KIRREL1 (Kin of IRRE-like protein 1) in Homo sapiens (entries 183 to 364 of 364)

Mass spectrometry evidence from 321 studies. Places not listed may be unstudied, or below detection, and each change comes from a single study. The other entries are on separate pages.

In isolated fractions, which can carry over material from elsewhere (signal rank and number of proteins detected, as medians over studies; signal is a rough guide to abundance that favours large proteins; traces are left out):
N/TERT keratinocytes, cell surface — #170 of 2800 (1 study)
T128 cells, cell surface — #230 of 2800 (1 study)
MIA PaCa-2 cells, cell surface — #170 of 1300 (1 study)
TOM-1 cells, cell surface — #230 of 2300 (1 study)
Ewing sarcoma xenograft tumors, plasma membrane (Homo sapiens with Mus musculus) — #250 of 1800 (1 study)
glomerulus, cellular fraction — #280 of 2300 (1 study)
REH cells, cell surface — #280 of 2300 (1 study)
PANC-1 cells, cell surface — #230 of 1400 (1 study)
A549 cells, early endosomes (Homo sapiens with Influenza A virus) — #550 of 7400 (1 study)
B-ALL cell lines, cell surface — #220 of 750 (1 study)
myoblasts, membranes — #460 of 3000 (1 study)
fibroblasts, culture medium — #320 of 1300 (1 study)
MRC-5 cells, membranes — #480 of 2800 (1 study)
SEM cells, cell surface — #470 of 2400 (1 study)
iPSC-derived astrocytes, extracellular vesicles — #580 of 3600 (1 study)
LAPC-4 cells, extracellular vesicles — #740 of 5600 (1 study)
MDA-MB-231 cells, extracellular vesicles — #420 of 1800 (1 study)
HEK293T cells, extracellular vesicles — #590 of 3400 (2 studies, 320 to 850)
iPSC-derived astrocytes, extracellular vesicles (Homo sapiens with JC polyomavirus) — #650 of 3600 (1 study)
HIPEC cells, extracellular vesicles — #510 of 2200 (1 study)
glioblastoma cells, mitochondria-associated membranes — #1000 of 7500 (1 study)
HIPEC cells, extracellular vesicles (Homo sapiens with Human betaherpesvirus 5) — #650 of 2300 (1 study)
foreskin fibroblasts, nucleus — #960 of 4500 (1 study)
A549 cells, late endosomes (Homo sapiens with Influenza A virus) — #1200 of 7200 (1 study)
ARPE-19 cells, early endosomes — #760 of 2600 (1 study)
Jurkat cells, extracellular vesicles — #1100 of 4100 (2 studies, 800 to 1300)
fibroblasts, organelles (Homo sapiens with Murine respirovirus) — #1500 of 6700 (1 study)
fibroblasts, organelles — #1600 of 6700 (1 study)
IMR-90 cells, insoluble fraction — #2000 of 7300 (1 study)

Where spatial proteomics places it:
plasma membrane — U2OS cells, HFFF2 cells, fibroblasts, HEK293 cells, SGBS preadipocytes, CFBE41o- cells, A549 cells

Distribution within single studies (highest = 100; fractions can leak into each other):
biliary tract cancer cell lines 100, ovary cancer cell lines 72, bone cancer cell lines 64, kidney cancer cell lines 61, down to prostate cancer cell lines 8
BT-549 cells 100, HCC1187 cells 55, HCC1569 cells 49, HCC1937 cells 48, down to MCF7 cells 18
CAL-51 cells 100, MDA-MB-157 cells 67, HCC1143 cells 65, HCC38 cells 58, down to MCF7 cells 20
BT-549 cells 100, HCC2157 cells 73, MDA-MB-468 cells 61, MDA-MB-231 cells 57, down to MDA-MB-453 cells 23
foreskin fibroblasts 100, embryoid bodies 43, induced pluripotent stem cells 31
TOM-1 cells cell surface 100, REH cells cell surface 63, SEM cells cell surface 30, BEL-1 cells cell surface 13, down to KOPN-8 cells cell surface 1
SK-MEL-3 cells 100, RPMI-7951 cells 91, G-361 cells 79, SH-4 cells 62, down to SK-MEL-1 cells 23
COG-LL-317 cells 100, PF-382 cells 86, HPB-ALL cells 71, A3 cells 65, down to Kasumi-10 cells 12
SU.86.86 cells 100, COR-L24 cells 72, KYSE-270 cells 51
fractions of trophectoderm stem cells: extracellular vesicles 100, nanovesicles 19, whole 9
RPE1 cells 100, U2OS cells 77, HCT116 cells 33, HEK293T cells 28
SNU-387 cells 100, SNU-182 cells 35, HLE cells 33, HLF cells 26, down to PLC/PRF/5 cells 1
AsPC-1 cells 100, PANC-1 cells 61, MIA PaCa-2 cells 25, SW1990 cells 24
SNU-387 cells 100, SNU-182 cells 35, HLE cells 33, PH5CM-LTb1 cells 26, down to PLC/PRF/5 cells 1
fractions of neural stem cells: nucleus 100, whole 39, cytosol 24
fractions of HEK293T cells: REEP5-positive ER membrane vesicles 100, microsomes 73, whole 35

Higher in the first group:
CR-1-31-B (10 nM, 36 h) vs DMSO [human A375 melanoma cells]: 1.5x (n=4)
gefitinib (48 h) vs untreated, both with control siRNA [human A431 epidermoid carcinoma cells]: 1.4x (n=3)
1% O2 vs 20% O2 for 7 days [primary human coronary artery endothelial cells cultured for 7 days]: quantified only in 1% O2 (n=5)
embryoid body differentiation vs undifferentiated stem cells [embryoid bodies differentiated from human H9 embryonic stem cells vs human H9 embryonic stem cells]: 1.4x (n=3)
chloroquine vs untreated [human Hap1 cells]: 3.2x (n=2)
chloroquine vs untreated, both DDI2 knockout [human Hap1 cells]: 2.8x (n=2)
gefitinib-resistant HCC827/GR vs parental HCC827 [human HCC827 lung adenocarcinoma cells]: 2.1x (n=3)
TGFB1 (10 ng/mL, 48 h) vs untreated [human HCCLM3 hepatocellular carcinoma cells]: 1.6x (n=3)
cPDS vs untreated [human HEK293T cells]: 1.7x (n=5)
MG132 (from 2 h after infection) vs no MG132, in vaccinia virus infection at 12 h [human HFFF-TERT fibroblasts]: 1.8x (n=3)
RSL3 vs vehicle (DMSO) [human HT-1080 fibrosarcoma cells]: 1.5x (n=3)
day 2 vs day 0 of neuronal differentiation [H9 human embryonic stem cells differentiating into induced neurons by NGN2 induction]: 1.5x (n=2)
day 4 vs day 0 of neuronal differentiation [H9 human embryonic stem cells differentiating into induced neurons by NGN2 induction]: 1.7x (n=2)
day 6 vs day 0 of neuronal differentiation [H9 human embryonic stem cells differentiating into induced neurons by NGN2 induction]: 1.4x (n=2)
9 days of differentiation vs undifferentiated iPSCs [human iPSC-derived NGN2-induced glial-free excitatory neurons (igNeurons) differentiated from iPSCs]: 1.8x (n=3)
day 15 vs day 9 of differentiation [human iPSC-derived NGN2-induced glial-free excitatory neurons (igNeurons) differentiated from iPSCs]: 1.8x (n=3)
day 40 neurons vs undifferentiated iPSCs [human iPSC-derived NGN2-induced glial-free excitatory neurons (igNeurons) differentiated from iPSCs]: 2.4x (n=3)
pro-fibrotic conditions (no bFGF, higher seeding density) vs control (bFGF) [decellularized extracellular matrix deposited by iPSC-derived cardiac fibroblasts]: 2.2x (n=3)
passage 0 vs day 17 of differentiation [human induced pluripotent stem cells differentiated into keratinocytes in culture]: 2.2x (n=5)
CL1-5 cell line vs CL1-0 cell line [membrane proteins from human lung adenocarcinoma cell lines]: 5.1x (n=3)
palbociclib (7 days) vs DMSO, in serum-containing medium [human MDA-MB-231 breast cancer cells]: 1.6x (n=2)
EZH2 inhibitor vs DMSO [human OCI-Ly18 diffuse large B cell lymphoma cells]: 1.8x (n=4)
DOT1L inhibitor plus EZH2 inhibitor vs DMSO [human OCI-Ly18 diffuse large B cell lymphoma cells]: 1.7x (n=4)
RMC-7977 (168 h) vs DMSO [human PANC-1 pancreatic cancer cells]: 1.5x (n=3)
PC3 prostate cancer cells vs benign RWPE-1 cells, both in MEM [human PC3 prostate cancer cells vs human RWPE-1 benign prostate epithelial cells]: 3.3x (n=3)
SW620 vs SW480 cells [human SW620 colorectal adenocarcinoma cells vs human SW480 colorectal adenocarcinoma cells]: 1.3x (n=3)

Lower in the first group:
riboflavin-deficient vs 1 µM riboflavin medium, 144 h [human A375 melanoma cells]: 2x (n=5)
adrenocortical tumour vs normal adrenal tissue [adrenal gland tissue from children]: 3.2x (n=32)
triple-negative breast tumor vs matched adjacent non-tumor tissue [surgically resected breast tissue from patients with triple-negative breast cancer]: 2x (n=9)
cortical organoids (IDMA medium) vs undifferentiated iPSCs [10-week cortical organoids differentiated from human induced pluripotent stem cells vs human induced pluripotent stem cells (UCLiOO017-A-1 line)]: quantified only in iPSC (n=3)
vaccinia virus infection (18 h) vs mock [human HFFF-TERT fibroblasts, cell-surface glycoprotein enrichment]: 1.8x (n=2)
induced hepatocytes vs iPSCs, both control [induced hepatocytes differentiated from human iPSCs in culture vs human induced pluripotent stem cells]: 1.5x (n=5)
day 10 vs day 0 of neuronal differentiation [H9 human embryonic stem cells differentiating into induced neurons by NGN2 induction]: 1.3x (n=2)
day 12 vs day 0 of neuronal differentiation [H9 human embryonic stem cells differentiating into induced neurons by NGN2 induction]: 1.5x (n=2)
day 7 of neuronal induction vs undifferentiated iPSCs [human iPSC-derived cells carrying doxycycline-inducible NGN2, cultured feeder-free]: 2.1x (n=3)
day 14 of neuronal induction vs undifferentiated iPSCs [human iPSC-derived cells carrying doxycycline-inducible NGN2, cultured feeder-free]: 1.6x (n=3)
iPSC 201B7 vs parental dermal fibroblasts [human induced pluripotent stem cells 201B7 vs human dermal fibroblasts HDF1388 in culture]: 3.7x (n=3)
day 7 of neuronal differentiation vs undifferentiated iPSCs [human KOLF2.1J iPSCs differentiated into neurons in culture]: 3.1x (n=5)
day 10 of neuronal differentiation vs undifferentiated iPSCs [human KOLF2.1J iPSCs differentiated into neurons in culture]: 2.4x (n=5)
day 14 of neuronal differentiation vs undifferentiated iPSCs [human KOLF2.1J iPSCs differentiated into neurons in culture]: 1.8x (n=5)
day 4 of differentiation vs day 0 iPSCs [human Ff-I01 iPSCs differentiated into hepatocyte-like cells in 2D culture]: 1.7x (n=2)
day 13 of differentiation vs day 0 iPSCs [human Ff-I01 iPSCs differentiated into hepatocyte-like cells in 2D culture]: 1.5x (n=3)
day 17 of differentiation vs day 0 iPSCs [human Ff-I01 iPSCs differentiated into hepatocyte-like cells in 2D culture]: 2.2x (n=2)
day 21 of differentiation vs day 0 iPSCs [human Ff-I01 iPSCs differentiated into hepatocyte-like cells in 2D culture]: 2.4x (n=3)
apical-out suspension culture vs Matrigel culture, both in differentiation medium for 6 days [human jejunal enteroids derived from adult stem cells]: quantified only in Matrigel enteroids (n=4)
erdafitinib-resistant vs parental [human JMSU1 bladder cancer cells]: 1.6x (n=3)
day 34 vs day 22 of differentiation [kidney organoids differentiated from human induced pluripotent stem cells]: 20x (n=3)
MDA-MB-231 triple-negative breast cancer cells vs non-tumorigenic MCF-10A cells [human MDA-MB-231 breast cancer cells vs human MCF-10A breast epithelial cells]: 2.4x (n=9)
5 uM brequinar (24 h) vs DMSO [human PaTu-8988T pancreatic cancer cells]: 1.7x (n=3)
STAU1 knockdown vs control [human RD embryonal rhabdomyosarcoma cells]: 1.7x (n=3)
MZ1-resistant vs parental [human SUM159 breast cancer cells]: 6.7x (n=4)
2% DMSO vs N2B27 medium without DMSO [human naive pluripotent stem cells differentiated in 2D culture toward trophectoderm]: 2.3x
CKD stage 3 vs healthy controls [urine of adult people]: 4.8x (n=6)
CKD stage 5 vs healthy controls [urine of adult people]: 9.9x (n=6)

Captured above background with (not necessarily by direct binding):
CAR-BirA BioID vs control construct [streptavidin pull-downs from human 16HBE bronchial epithelial cells]: 14x (n=4)
mycBirA*-Rab11a vs mycBirA* alone [streptavidin pull-downs from human A2780 ovarian cancer cells expressing mycBirA*]: quantified only in Rab11a (n=4)
mycBirA*-Rab25 vs mycBirA* alone [streptavidin pull-downs from human A2780 ovarian cancer cells expressing mycBirA*]: quantified only in Rab25 (n=4)
wild-type KRAS PhastID pull-down vs no-bait control [PhastID proximity-labeling streptavidin pull-downs from human A549 cells]: 82x (n=3)
KRAS G12C PhastID pull-down vs no-bait control [PhastID proximity-labeling streptavidin pull-downs from human A549 cells]: 95x (n=3)
KRAS G12D PhastID pull-down vs no-bait control [PhastID proximity-labeling streptavidin pull-downs from human A549 cells]: 54x (n=3)
KRAS G12V PhastID pull-down vs no-bait control [PhastID proximity-labeling streptavidin pull-downs from human A549 cells]: 28x (n=3)
CD9-TurboID vs cytosolic TurboID, 30 min biotin [streptavidin pull-downs of biotinylated proteins from CD9-knockout human A549 lung epithelial cells]: quantified only in CD9 uninfected 30 min (n=3)
CD9-TurboID vs cytosolic TurboID, 60 min biotin [streptavidin pull-downs of biotinylated proteins from CD9-knockout human A549 lung epithelial cells]: quantified only in CD9 uninfected 60 min (n=3)
CD9-TurboID vs cytosolic TurboID, 240 min biotin [streptavidin pull-downs of biotinylated proteins from CD9-knockout human A549 lung epithelial cells]: quantified only in CD9 uninfected 240 min (n=3)
anti-PD-L1 proximity biotinylation pull-down vs IgG1 isotype control [streptavidin pull-downs of surface proximity-biotinylated proteins from human BLM melanoma cells]: 4x (n=3)
biotin vs no biotin in MyrPalm-BirA* cells [streptavidin pull-downs from sucrose-gradient fractions of human cells expressing MyrPalm-BirA*]: quantified only in MyrPalm plus biotin (n=3)
MyrPalm-BirA* with biotin vs non-targeted BirA* [streptavidin pull-downs from sucrose-gradient fractions of human cells expressing MyrPalm-BirA* vs streptavidin pull-downs from sucrose-gradient fractions of human cells expressing BirA*]: quantified only in MyrPalm plus biotin (n=2)
Kir2.1 wild-type BioID vs transmembrane control BioID [BirA*-FLAG bait BioID streptavidin pull-downs from human Flp-In T-REx 293 cells]: quantified only in Kir2.1 WT (n=3)
PSMA4-miniTurbo pull-down vs miniTurbo-only control pull-down, both untreated [streptavidin pull-downs of biotinylated proteins from human HEK293 (Flp-In T-REx) cells expressing PSMA4-miniTurbo vs streptavidin pull-downs of biotinylated proteins from human HEK293 (Flp-In T-REx) cells expressing miniTurbo alone]: 2.4x (n=4)
EPHB6-BirA*-FLAG pull-down vs YFP-BirA*-FLAG control [streptavidin pull-downs from human Flp-In T-REx HEK293 cells expressing BirA* fusion proteins, treated with tetracycline and biotin]: quantified only in EPHB6 bait (n=3)
TurboID-CFTR WT pull-down vs non-transfected cells [streptavidin pull-downs of biotinylated proteins from human HEK293 cells]: quantified only in TurboID-CFTR WT (n=4)
LYN-miniTurbo pull-down vs GFP-miniTurbo, both DMSO [streptavidin pull-downs of miniTurbo proximity labelling in human Flp-In T-REx 293 cells]: 8.3x (n=3)
TurboID-TMEM192 vs cytosolic TurboID-NES, both after starvation and replenishment [streptavidin pull-downs of biotinylated proteins from human Flp-In T-REx 293 cells expressing TurboID fusions]: quantified only in TMEM192 replenished (n=3)
biotinylated glycoproteins vs non-biotinylated background, parental cells [cell surface of human 293T cells]: 65x (n=4)
biotinylated glycoproteins vs non-biotinylated background, TECPR2 mutant cells [cell surface of human 293T cells]: 79x (n=4)
miniTurbo-CSNK1G1 (30 min biotin) vs miniTurbo-V5 alone (60 min biotin) [streptavidin pull-downs from human HEK293T cells]: quantified only in CK1γ1 bait (n=3)
miniTurbo-CSNK1G2 (30 min biotin) vs miniTurbo-V5 alone (60 min biotin) [streptavidin pull-downs from human HEK293T cells]: quantified only in CK1γ2 bait (n=3)
miniTurbo-CSNK1G3 (30 min biotin) vs miniTurbo-V5 alone (60 min biotin) [streptavidin pull-downs from human HEK293T cells]: quantified only in CK1γ3 bait (n=3)
EPHA2-BirA*-FLAG BioID vs YFP-BirA*-FLAG control [streptavidin pull-downs from human HEK293 T-REx cells expressing BirA*-FLAG fusions, induced with tetracycline and treated with biotin]: quantified only in EPHA2 BioID (n=3)
PRICKLE2 miniTurboID vs miniTurboID alone [streptavidin pull-downs of biotinylated proteins from human HEK293 T-REx cells expressing miniTurboID-V5]: 4x (n=5)
PRICKLE3 miniTurboID vs miniTurboID alone [streptavidin pull-downs of biotinylated proteins from human HEK293 T-REx cells expressing miniTurboID-V5]: 11x (n=5)
BirA-alpha-catenin pull-down vs BirA empty vector [streptavidin pull-downs from human HLF hepatocellular carcinoma cells expressing doxycycline-induced BirA-tagged proteins]: quantified only in BirA-CTNNA1 (n=3)
TYK2-TurboID vs TurboID-GFP-NES, no IFN-α2 [streptavidin pull-downs of biotinylated proteins from human MRC-5/hTERT lung fibroblasts expressing TurboID fusions]: 17x (n=3)
TYK2-TurboID vs TurboID-GFP-NES, both with IFN-α2 for 120 min [streptavidin pull-downs of biotinylated proteins from human MRC-5/hTERT lung fibroblasts expressing TurboID fusions]: quantified only in TYK2 120 min (n=3)
endocytosed biotinylated capture vs control capture, hypoxia [streptavidin pull-downs from patient-derived glioblastoma culture U3047MG]: 3.7x (n=3)
surface-biotinylated capture vs control capture, hypoxia [streptavidin pull-downs from patient-derived glioblastoma culture U3017MG]: 13x (n=3)
endocytosed biotinylated capture vs control capture, hypoxia [streptavidin pull-downs from patient-derived glioblastoma culture U3017MG]: 5.4x (n=3)
OB-b3 probe (1 µM) vs null probe (20 µM) [biotin-azide Neutravidin pull-downs of photo-crosslinked probe-labelled proteins from human SJSA-1 cells]: quantified only in OB-b3 probe (n=4)
PP-2 probe (5 µM) vs null probe (20 µM) [biotin-azide Neutravidin pull-downs of photo-crosslinked probe-labelled proteins from human SJSA-1 cells]: quantified only in PP-2 probe (n=4)
basolateral biotinylated pull-down vs non-biotinylated background [NeutrAvidin pull-downs from polarized human T84 cell monolayers on transwell inserts]: 27x (n=4)
surface-biotinylated capture vs control capture, normoxia [streptavidin pull-downs from human U87MG glioma cells]: 7.4x (n=3)

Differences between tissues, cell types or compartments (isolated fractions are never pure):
late vs early endosomes, infected without amphotericin B [Homo sapiens A549 cells]: 2.2x lower (n=3)
CAF secretome vs colorectal cancer cell secretome [Homo sapiens culture medium]: 2x higher (n=9)
P1 subpopulation vs unfractionated bulk sEVs [Homo sapiens cardiac progenitor cells extracellular vesicles]: 2.3x higher (n=4)
P2 subpopulation vs unfractionated bulk sEVs [Homo sapiens cardiac progenitor cells extracellular vesicles]: 2.6x higher (n=4)
P3 vs P2 subpopulation [small extracellular vesicles from human cardiac progenitor cell cultures, SEC-separated]: 3.1x lower (n=4)
FOXJ1-positive vs FOXJ1-negative epithelium [laser-microdissected epithelial cells from human fallopian tube lesions and high-grade serous carcinoma]: 1.5x lower (n=25)
fibroblasts vs iPSCs [Homo sapiens]: 2.8x higher (n=3)
foreskin fibroblasts vs H9 embryonic stem cells [Homo sapiens]: 1.6x higher (n=3)
foreskin fibroblasts vs HS980 embryonic stem cells [Homo sapiens]: 1.7x higher (n=3)
nuclear vs cytoplasmic fraction, mock-infected [Homo sapiens foreskin fibroblasts]: 6x higher (n=3)
HepG2 cells vs PH5CH hepatocytes [Homo sapiens]: quantified only in PH5CH (n=3)
100,000 g pellet vs 10,000 g pellet [extracellular vesicles from conditioned medium of human Jurkat cells]: 2.7x higher (n=3)
KURAMOCHI vs OVSAHO cells [Homo sapiens]: 2.5x higher (n=6)
KURAMOCHI vs NIHOVCAR3 cells [Homo sapiens]: 2.2x higher (n=6)
KURAMOCHI vs CAOV3 cells [Homo sapiens]: 3.5x higher (n=6)
nucleus vs whole cell input [human neural stem cells]: 2.3x higher (n=4)
nucleus vs cytosol [human neural stem cells]: 3.9x higher (n=4)
extracellular vesicles vs whole cell lysate [Homo sapiens trophectoderm stem cells]: 12x higher (n=6)

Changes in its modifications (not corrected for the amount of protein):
S617 phosphorylation (Q96J84): 8 days vs 0 min of differentiation [human pluripotent stem cells differentiating into cerebral organoids]: 1.8x higher (n=4)
S642 phosphorylation (Q96J84): CT45 siRNA vs control siRNA, untreated [human 59M ovarian cancer cells]: 3x higher (n=4)
S642 phosphorylation (Q96J84): 10% serum (10 min) vs untreated [human cardiac myocytes (HCM) in culture]: 1.9x higher (n=4)
S642 phosphorylation (Q96J84): 10% serum (10 min) vs untreated [human MIA PaCa-2 cells]: 7.9x lower (n=4)
S645 phosphorylation (Q96J84): 10% serum (10 min) vs untreated [human cardiac myocytes (HCM) in culture]: 110x higher (n=4)
S645 phosphorylation (Q96J84): 10% serum (10 min) vs untreated [human HaCaT cells]: 11x higher (n=4)
S692 phosphorylation (Q96J84): vvDD-IL2 vaccinia virus infection vs mock [human PANC-1 pancreatic carcinoma cells]: 1.7x higher (n=4)
S737 phosphorylation (Q96J84): 10% serum (10 min) vs untreated [human cardiac myocytes (HCM) in culture]: 1.8x higher (n=4)
S743 phosphorylation (Q96J84): cisplatin for 24 h vs untreated, V5-CT45 cells [human OVCAR5 ovarian cancer cells]: 1.6x lower (n=4)
S743 phosphorylation (Q96J84): vvDD-IL2 vaccinia virus infection vs mock [human PANC-1 pancreatic carcinoma cells]: 1.5x lower (n=4)
T549 phosphorylation (Q96J84): DYRK1B-SFB overexpression (doxycycline, 36 h) vs DYRK1B control line [human RPE1 epithelial cells]: 1.6x lower (n=2)
T558 phosphorylation (Q96J84): 2 µM rosiglitazone vs solvent control [differentiated human SGBS adipocytes at day 12]: 3.7x lower (n=4)
T558 phosphorylation (Q96J84): differentiated adipocytes (solvent) vs preadipocytes [differentiated human SGBS adipocytes at day 12 vs human SGBS preadipocytes]: 2x higher (n=4)
T703 phosphorylation (Q96J84): 10% serum (10 min) vs untreated [human cardiac myocytes (HCM) in culture]: 4.4x lower (n=4)
Y572 phosphorylation (Q96J84): osimertinib-resistant AZR3 vs sensitive parental, both DMSO-treated [human H1975 lung adenocarcinoma cells]: 1.9x higher (n=3)
Y572 phosphorylation (Q96J84): brigatinib (2.5 µM, 24 h) vs untreated [human OVCAR-8 ovarian cancer cells]: 2.2x higher (n=3)
Y622 phosphorylation (Q96J84): osimertinib-resistant AZR3 vs sensitive parental, both DMSO-treated [human H1975 lung adenocarcinoma cells]: 1.8x higher (n=3)
Y622 phosphorylation (Q96J84): 10% serum (10 min) vs untreated [human ML-1 cells]: 2x lower (n=4)
Y625 phosphorylation (Q96J84): 10% serum (10 min) vs untreated [human ML-1 cells]: 8.3x higher (n=4)
Y625 phosphorylation (Q96J84): copanlisib plus subasumstat (24 h) vs vehicle control (24 h) [human pancreatic ductal adenocarcinoma cells]: 1.5x lower (n=3)
Y625 phosphotyrosine (Q96J84): ETC-159 (56 h) vs vehicle [orthotopic xenograft tumours of human HPAF-II pancreatic cancer cells in NSG mice]: quantified only in vehicle (n=5)
Y647 phosphorylation (Q96J84): osimertinib-resistant AZR4 vs sensitive parental, both DMSO-treated [human H1975 lung adenocarcinoma cells]: 1.9x lower (n=3)
Y653 phosphorylation (Q96J84): 10% serum (10 min) vs untreated [human ML-1 cells]: 20x higher (n=4)
Y721 phosphorylation (Q96J84): 10% serum (10 min) vs untreated [human ML-1 cells]: 2x lower (n=4)
Y724 phosphorylation (Q96J84): PTPRK knockout vs wild type [human MCF10A cells, confluent, 24 h after medium change]: 1.6x higher (n=3)
Y745 phosphorylation (Q96J84): regorafenib, selumetinib, vemurafenib and GDC-0994 combination vs vehicle [human SW620 colorectal carcinoma cells]: 1.6x lower (n=2)
Y745 phosphotyrosine (Q96J84): ETC-159 (56 h) vs vehicle [orthotopic xenograft tumours of human HPAF-II pancreatic cancer cells in NSG mice]: 2.4x lower (n=5)